Title: Sus scrofa RPL15 – Large ribosomal subunit protein eL15

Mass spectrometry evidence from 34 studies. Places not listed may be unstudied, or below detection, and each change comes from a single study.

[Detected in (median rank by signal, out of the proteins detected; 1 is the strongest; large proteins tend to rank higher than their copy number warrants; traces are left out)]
- pancreas — no. 99 of 6500 (2 studies, 83 to 120)
- ileum — no. 110 of 3300 (1 study)
- jejunum — no. 230 of 3500 (1 study)
- pancreatic ductal organoids — no. 380 of 8300 (1 study)
- cecum — no. 280 of 3500 (1 study)
- pituitary gland — no. 400 of 6400 (1 study)
- distal colon — no. 300 of 3200 (1 study)
- left atrium — no. 390 of 5200 (1 study)
- left ventricle — no. 390 of 5000 (1 study)
- right ventricle — no. 400 of 5000 (1 study)
- duodenum — no. 370 of 3500 (1 study)
- right atrium — no. 460 of 5200 (1 study)
- stomach pylorus — no. 360 of 3000 (1 study)
- articular cartilage — no. 150 of 520 (1 study)
- liver — no. 490 of 3700 (2 studies, 420 to 550)
- peripheral blood mononuclear cells — no. 440 of 2800 (1 study)
- jejunum (Sus scrofa domesticus with Porcine epidemic diarrhea virus) — no. 310 of 1300 (1 study)
- proximal colon — no. 570 of 3500 (1 study)
- jejunum — no. 370 of 1300 (1 study)
- IPEC-J2 cells (Sus scrofa with Salmonella enterica) — no. 500 of 2100 (1 study)
- lung — no. 770 of 4600 (1 study)
- heart left ventricle — no. 720 of 3500 (1 study)
- longissimus dorsi muscle — no. 860 of 5100 (1 study)
- skeletal muscle — no. 680 of 3000 (1 study)
- oocytes — no. 560 of 1700 (1 study)
- breast — no. 630 of 2200 (1 study)
- IPEC-J2 cells — no. 630 of 2000 (1 study)
- artery — no. 650 of 2100 (1 study)
- lung — no. 970 of 4200 (2 studies, 310 to 1600)
- small intestine submucosa — no. 580 of 1300 (1 study)
- airway leukocytes — no. 930 of 2400 (1 study)
- granulosa cells — no. 1200 of 3700 (2 studies, 800 to 1600)
- anterior pituitary cells — no. 1700 of 6400 (1 study)
- stomach fundus — no. 1100 of 2400 (1 study)
- vocal fold — no. 900 of 1600 (1 study)
- heart — no. 1200 of 2400 (1 study)
- lung upper lobe — no. 1400 of 2900 (1 study)
- caudate nucleus — no. 1800 of 5100 (1 study)
- kidney — no. 1500 of 3300 (1 study)
- cerebral cortex — no. 1800 of 4600 (1 study)
- lung lower lobe — no. 1600 of 3200 (1 study)
- endometrium — no. 2600 of 5100 (1 study)

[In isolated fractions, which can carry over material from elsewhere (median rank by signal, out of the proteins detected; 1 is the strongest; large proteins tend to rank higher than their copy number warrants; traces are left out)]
- liver, microsomes — no. 82 of 1000 (2 studies, 53 to 110)
- small intestine, decellularized extracellular matrix — no. 210 of 730 (1 study)
- liver, microsomes — no. 380 of 1600 (1 study)

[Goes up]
- liver microsomes of Göttingen minipigs; postnatal day 7 vs adult: 1.5-fold (n=4)
- liver microsomes of Göttingen minipigs; postnatal day 3 vs adult: 2-fold (n=4)
- liver microsomes of Göttingen minipigs; postnatal day 1 vs adult: 2-fold (n=4)
- liver microsomes of Göttingen minipigs; gestational day 108 vs adult: 2.1-fold (n=4)

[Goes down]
- backfat of Ningxiang barrow pigs; 240 days vs 60 days of age: 1.4-fold (n=3)
- lung biopsies of anaesthetised Yorkshire pigs; endpoint after lavage and harmful ventilation vs before injury: 6.1-fold (n=2)